Title: Homo sapiens MRPS24 (Small ribosomal subunit protein uS3m) [Q96EL2] (entries 1 to 211 of 422)

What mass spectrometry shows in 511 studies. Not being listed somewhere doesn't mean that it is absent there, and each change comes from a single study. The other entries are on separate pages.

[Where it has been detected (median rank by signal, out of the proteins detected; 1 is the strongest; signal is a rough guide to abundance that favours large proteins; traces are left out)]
- 2-cell embryo — rank 470 of 6100 (1 study)
- germinal vesicle oocytes — rank 590 of 6000 (1 study)
- OV231 cells — rank 1300 of 7200 (1 study)
- fibroblasts (Homo sapiens with Human betaherpesvirus 5) — rank 1300 of 6900 (1 study)
- limbal epithelial stem cells — rank 990 of 4100 (1 study)
- PEO1 cells — rank 1400 of 6300 (1 study)
- CD4+ T cells — rank 1600 of 7700 (1 study)
- colon organoids — rank 1600 of 7500 (1 study)
- KURAMOCHI cells — rank 1400 of 5100 (1 study)
- rectal cancer — rank 1200 of 4000 (1 study)
- colon goblet cells — rank 1600 of 6800 (1 study)
- BE(2)-C cells — rank 1700 of 7400 (1 study)
- myocardium — rank 1100 of 2800 (1 study)
- OVSAHO cells — rank 1500 of 5000 (1 study)
- proximal tubular epithelial cells — rank 1700 of 6400 (1 study)
- ES-2 cells — rank 1500 of 4800 (1 study)
- LNCaP cells — rank 1800 of 6600 (3 studies, 1800 to 3500)
- NCI-H2030 cells — rank 1700 of 6200 (1 study)
- IGROV1 cells — rank 1600 of 5200 (1 study)
- pancreatic cancer cells — rank 1800 of 6300 (3 studies, 1600 to 5200)
- BLM cells — rank 2000 of 7700 (1 study)
- OV81.2 cells — rank 2000 of 7200 (1 study)
- CaOV3 cells — rank 1700 of 5000 (1 study)
- CD8+ CAR-T cells — rank 1900 of 6400 (1 study)
- endothelial colony forming cells — rank 2200 of 8300 (1 study)
- HCT-15 cells — rank 1800 of 5400 (1 study)
- skull — rank 1500 of 3300 (1 study)
- skin tumor — rank 2100 of 6500 (1 study)
- H460 cells — rank 2100 of 6500 (1 study)
- pancreas — rank 1900 of 5400 (2 studies, 610 to 3200)
- prostate cancer cells — rank 2400 of 8400 (2 studies, 1600 to 3100)
- SK-MEL-2 cells — rank 2100 of 6600 (1 study)
- CD4+ CAR-T cells — rank 1900 of 5100 (1 study)
- N/TERT-1 keratinocytes — rank 2200 of 6900 (1 study)
- SK-MEL-147 cells — rank 2400 of 8000 (1 study)
- NCI-H292 cells — rank 1200 of 2000 (1 study)
- HEK293 Flp-In cells — rank 2500 of 8400 (1 study)
- SW1463 cells — rank 2600 of 8600 (1 study)
- iPSC-derived dopaminergic neurons — rank 2600 of 8800 (1 study)
- pancreatic islets — rank 2400 of 6900 (1 study)
- blastocyst — rank 2200 of 5800 (1 study)
- prostate tumor orthograft (Homo sapiens with Mus musculus) — rank 1600 of 3000 (1 study)
- NIH:OVCAR-3 cells — rank 2000 of 4900 (1 study)
- iPSC-derived cardiomyocytes — rank 2300 of 6300 (4 studies, 1600 to 2700)
- LS180 cells — rank 3000 of 11000 (1 study)
- lymphoma cell lines — rank 2800 of 9100 (1 study)
- QBI-293 cells — rank 2500 of 7000 (1 study)
- iPSC-derived endothelial cells — rank 2400 of 6700 (1 study)
- kidney endothelial cells — rank 2800 of 8500 (1 study)
- SW480 cells — rank 2700 of 7900 (5 studies, 1000 to 4300)
- mobilized peripheral blood CD34+ cells — rank 2700 of 8300 (1 study)
- UM-UC-3 cells — rank 2200 of 5200 (1 study)
- trophectoderm-like cells — rank 2800 of 8600 (1 study)
- JHOC-5 cells — rank 2500 of 6900 (2 studies, 1300 to 3700)
- 143B cells — rank 2000 of 4500 (1 study)
- patient-derived tumoroids — rank 2500 of 6600 (1 study)
- double-positive cells — rank 2300 of 5800 (1 study)
- neurons — rank 2300 of 5800 (1 study)
- A431 cells — rank 2700 of 7900 (3 studies, 2700 to 4200)
- microglia — rank 2600 of 7200 (1 study)
- induced neurons — rank 2700 of 7600 (3 studies, 2300 to 4000)
- breast tumor — rank 2100 of 4700 (2 studies, 1100 to 3200)
- colorectal cancer organoid cells — rank 2100 of 4700 (2 studies, 2000 to 2200)
- NCI-H660 cells — rank 3000 of 9500 (1 study)
- A2780 cells — rank 2700 of 7300 (3 studies, 1300 to 2900)
- iPSC-derived myoblasts — rank 2400 of 5700 (1 study)
- transplanted colon organoids — rank 2200 of 4700 (1 study)
- leukemic stem/progenitor cells — rank 2800 of 7800 (1 study)
- LPS141 cells — rank 2600 of 6600 (1 study)
- NCI-H1975 cells — rank 2800 of 7900 (1 study)
- HepG2 cells — rank 2600 of 6700 (17 studies, middle half 2200 to 2800)
- iPSC-derived midbrain dopaminergic neurons — rank 2600 of 6800 (2 studies, 2200 to 3100)
- A549 cells — rank 2700 of 7400 (14 studies, middle half 2600 to 3200)
- HEK293 cells — rank 2700 of 7000 (30 studies, middle half 2300 to 3000)
- U2OS cells — rank 2700 of 7000 (10 studies, middle half 2400 to 3100)
- skeletal muscle — rank 2100 of 4400 (4 studies, 1900 to 2500)
- liver endothelial cells — rank 2900 of 8400 (1 study)
- pancreatic duct-like organoids — rank 2100 of 4200 (1 study)
- K562 cells — rank 2600 of 6500 (14 studies, middle half 2200 to 3800)
- brain endothelial cells — rank 3000 of 8500 (1 study)
- induced hepatocytes — rank 2500 of 5900 (1 study)
- KM12 cells — rank 2400 of 5500 (2 studies, 2400 to 2500)
- MEL202 R625G-DEG cells — rank 2900 of 7900 (1 study)
- 22Rv1 cells — rank 2600 of 6000 (5 studies, 1800 to 3700)
- iPSC-derived cardiac cells — rank 2700 of 6800 (1 study)
- OVCAR-3 cells — rank 3100 of 8700 (2 studies, 1700 to 4400)
- HCT116 cells — rank 2600 of 6100 (16 studies, middle half 2300 to 3400)
- PSN1 cells — rank 3100 of 8900 (1 study)
- SD-1 cells — rank 2500 of 5700 (1 study)
- Merkel cell carcinoma xenograft tumor (Homo sapiens with Mus musculus) — rank 3500 of 11000 (1 study)
- fibroblasts — rank 2800 of 7200 (2 studies, 2000 to 3700)
- pluripotent stem cells — rank 2500 of 5600 (1 study)
- right atrium — rank 2400 of 5200 (2 studies, 2200 to 2700)
- HL-60 cells — rank 2500 of 5500 (2 studies, 2200 to 2900)
- HT-29 cells — rank 3100 of 8300 (4 studies, 1000 to 3900)
- lung adenocarcinoma cells — rank 2800 of 7100 (2 studies, 2600 to 3100)
- cultured cancer cells — rank 3100 of 8300 (1 study)
- heart — rank 2200 of 4300 (2 studies, 1700 to 2700)
- cardiac microtissue — rank 2000 of 3300 (1 study)
- MEG-01 cells — rank 2900 of 7300 (2 studies, 2800 to 3100)
- SK-OV-3 cells — rank 2400 of 4900 (2 studies, 1600 to 3200)
- AGS cells — rank 2500 of 5300 (3 studies, 2500 to 3200)
- PC-3 cells — rank 2900 of 7200 (6 studies, 2200 to 4300)
- RCC4 cells — rank 2800 of 6300 (1 study)
- MOLM-13 cells — rank 2400 of 4800 (4 studies, 1600 to 3300)
- endometrium — rank 2200 of 4000 (1 study)
- CuFi-5 cells — rank 2100 of 3700 (1 study)
- blood outgrowth endothelial cells — rank 3200 of 8300 (1 study)
- HEK293A cells — rank 2300 of 4400 (1 study)
- PLB-985 cells — rank 2700 of 5900 (1 study)
- DLD-1 cells — rank 3300 of 8900 (3 studies, 3000 to 4100)
- lung endothelial cells — rank 3300 of 8500 (1 study)
- PNT1A cells — rank 2600 of 5300 (1 study)
- BT-474 cells — rank 3200 of 8000 (2 studies, 3000 to 3300)
- iPSC-derived astrocytes — rank 2900 of 6800 (3 studies, 2000 to 3600)
- SaOS-2 cells — rank 2600 of 5400 (2 studies, 1100 to 4100)
- exocrine pancreas — rank 2700 of 5800 (2 studies, 2500 to 2900)
- HaCaT cells — rank 3400 of 9000 (2 studies, 3000 to 3800)
- BxPC-3 cells — rank 2100 of 3400 (2 studies)
- interventricular septum — rank 2600 of 5400 (1 study)
- TIG-3 cells — rank 2900 of 6700 (1 study)
- NBL-S cells — rank 2200 of 3900 (1 study)
- medulloblastoma — rank 3300 of 8200 (1 study)
- bladder cancer cell lines — rank 2500 of 4900 (1 study)
- cardiac endothelial cells — rank 3300 of 8400 (1 study)
- VL-17A cells — rank 2800 of 6100 (1 study)
- medulloblastoma tumor — rank 3300 of 8300 (1 study)
- aortic endothelial cells — rank 3400 of 8600 (1 study)
- MUTZ-3 cells — rank 2400 of 4200 (1 study)
- enteroids — rank 2900 of 6300 (1 study)
- lentoid bodies — rank 3400 of 8700 (1 study)
- left ventricle — rank 2600 of 5000 (5 studies, 2300 to 3600)
- RKO cells — rank 3200 of 7300 (3 studies, 2700 to 4000)
- LP-1 cells — rank 3300 of 8100 (1 study)
- Huh7 cells (Homo sapiens with SARS coronavirus) — rank 3000 of 6500 (1 study)
- Ramos cells — rank 3000 of 6600 (3 studies, 1500 to 3400)
- hESC-derived organoids — rank 3100 of 7200 (1 study)
- MIA PaCa-2 cells — rank 2900 of 6000 (4 studies, 2400 to 3500)
- U-87 MG cells — rank 3300 of 7900 (2 studies, 2800 to 3800)
- granulosa cells — rank 2200 of 3400 (1 study)
- SW620 cells — rank 3200 of 7200 (2 studies, 2300 to 4100)
- H1299 cells — rank 3300 of 7500 (2 studies, 2800 to 3700)
- A549 cells (Homo sapiens with Influenza B virus) — rank 2700 of 5300 (1 study)
- HT-1080 cells — rank 3100 of 6600 (4 studies, 2400 to 6000)
- left atrium — rank 2700 of 5300 (1 study)
- primary hepatocytes — rank 2800 of 5400 (2 studies, 2700 to 2800)
- A549-ACE2 cells — rank 2800 of 5400 (2 studies, 2600 to 2900)
- T-REx-293 cells — rank 3200 of 7100 (2 studies, 3100 to 3200)
- liver metastasis — rank 3200 of 7000 (1 study)
- LGG275 astrocytoma cells — rank 2800 of 5300 (1 study)
- HEK293T cells — rank 3000 of 6300 (26 studies, middle half 2500 to 3500)
- cardiac organoids — rank 2700 of 5200 (2 studies, 2300 to 3100)
- T47D cells — rank 3000 of 6400 (2 studies, 1700 to 4400)
- MDA-MB-231 cells — rank 3300 of 7700 (7 studies, 2600 to 5200)
- skin organoid epidermis — rank 3200 of 7100 (1 study)
- HUVEC — rank 3500 of 8500 (3 studies, 2700 to 4100)
- ME-1 cells — rank 2900 of 5800 (1 study)
- Calu-3 cells — rank 3300 of 7400 (2 studies, 2000 to 4600)
- A549-ACE2 cells (Homo sapiens with Severe acute respiratory syndrome-related coronavirus) — rank 2900 of 5700 (1 study)
- A549-ACE2 cells (Homo sapiens with Severe acute respiratory syndrome coronavirus 2) — rank 2800 of 5400 (2 studies, 2700 to 3000)
- MCF10A cells — rank 3300 of 7200 (5 studies, 1100 to 3800)
- GAMG cells — rank 3200 of 7000 (2 studies, 3000 to 3400)
- SK-HEP-1 cells — rank 2300 of 3600 (1 study)
- right atrial appendage — rank 2400 of 3900 (1 study)
- HEK293T cells (Homo sapiens with Severe acute respiratory syndrome coronavirus 2) — rank 2800 of 5200 (1 study)
- jejunal enteroids — rank 3200 of 6700 (1 study)
- SIG-M5 cells — rank 3000 of 5800 (1 study)
- HAP1 cells — rank 3200 of 7000 (10 studies, middle half 2400 to 3600)
- cultured adipocytes — rank 3000 of 6000 (1 study)
- RH36 cells — rank 2600 of 4300 (1 study)
- KG-1 cells — rank 3100 of 6000 (1 study)
- MCF-7 cells — rank 3300 of 7000 (14 studies, middle half 2200 to 3700)
- myotubes — rank 2700 of 4800 (1 study)
- NB4 cells — rank 3100 of 6000 (1 study)
- differentiated neural progenitor cells — rank 3100 of 5900 (1 study)
- SU.86.86 cells — rank 3600 of 7900 (1 study)
- MDA-MB-468 cells — rank 3600 of 8200 (2 studies, 3300 to 3900)
- HEL92.1.7 cells — rank 3100 of 5800 (1 study)
- induced pluripotent stem cells — rank 3600 of 7900 (11 studies, middle half 2700 to 4100)
- Jurkat cells — rank 3300 of 6800 (9 studies, middle half 3000 to 3800)
- A549 cells (Homo sapiens with Influenza A virus) — rank 3000 of 5600 (3 studies, 1800 to 3200)
- gastric cancer cell lines — rank 3500 of 7500 (1 study)
- T cells — rank 2900 of 5300 (2 studies, 2700 to 3200)
- intestinal organoid monolayers (Homo sapiens with microbial community) — rank 3200 of 6300 (1 study)
- C-28/I2 cells — rank 2500 of 3800 (1 study)
- SK-N-BE(2) cells (Homo sapiens with Human alphaherpesvirus 3) — rank 3100 of 5600 (1 study)
- LS1034 cells — rank 3600 of 7900 (1 study)
- THP-1 cells (Homo sapiens with Semliki Forest virus) — rank 2900 of 4900 (1 study)
- H441 cells — rank 3600 of 7700 (2 studies, 2400 to 4800)
- SH-SY5Y cells — rank 3600 of 7500 (9 studies, middle half 2700 to 4100)
- A673 cells — rank 3300 of 6300 (1 study)
- NLF cells — rank 2500 of 3600 (1 study)
- articular chondrocytes — rank 3500 of 7200 (1 study)
- SK-MEL-28 cells — rank 4300 of 11000 (1 study)
- OCI-AML2 cells — rank 3200 of 6100 (1 study)
- JeKo-1 cells — rank 3100 of 5500 (1 study)
- A375 cells — rank 3300 of 6200 (8 studies, middle half 2700 to 3800)
- jejunal enterocytes — rank 3300 of 6200 (1 study)
- DKFZ-BT40 cells — rank 3100 of 5600 (1 study)
- SCaBER cells — rank 3100 of 5400 (1 study)
- PL-21 cells — rank 3200 of 5700 (1 study)
- SET-2 cells — rank 3200 of 5900 (1 study)
- tumor pericytes — rank 3200 of 5600 (1 study)
- Huh7 cells — rank 3600 of 7400 (9 studies, middle half 2900 to 4400)
- OECM-1 cells — rank 3500 of 6700 (1 study)
- liver sinusoidal endothelial cells — rank 3500 of 6800 (1 study)
- SKM-1 cells — rank 3300 of 6000 (1 study)
- heart left ventricle — rank 3500 of 6800 (2 studies, 3500 to 3600)
- SK-BR-3 cells — rank 2800 of 4400 (2 studies, 1900 to 3800)
- neural progenitor cells — rank 3500 of 6500 (2 studies, 3300 to 3600)
- Huh7 cells (Homo sapiens with Severe acute respiratory syndrome coronavirus 2) — rank 3700 of 7600 (1 study)